## TMED7 Transmembrane p24 trafficking protein 7 in Equus caballus [A0A9L0T9N2]

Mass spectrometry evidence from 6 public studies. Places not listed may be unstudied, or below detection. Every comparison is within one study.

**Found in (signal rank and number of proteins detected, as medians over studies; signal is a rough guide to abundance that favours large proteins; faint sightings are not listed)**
superficial digital flexor tendon: #520 of 4600 (1 study)
common digital extensor tendon: #620 of 3800 (1 study)
deep digital flexor tendon: #870 of 3900 (1 study)
articular cartilage: #1200 of 3000 (1 study)
myofibroblasts: #1300 of 3200 (1 study)
left atrium: #1600 of 3100 (3 studies, 1300 to 2100)
right atrium: #1900 of 3900 (2 studies, 1800 to 2000)
right ventricle: #2400 of 4600 (1 study)
left ventricle: #2500 of 4500 (1 study)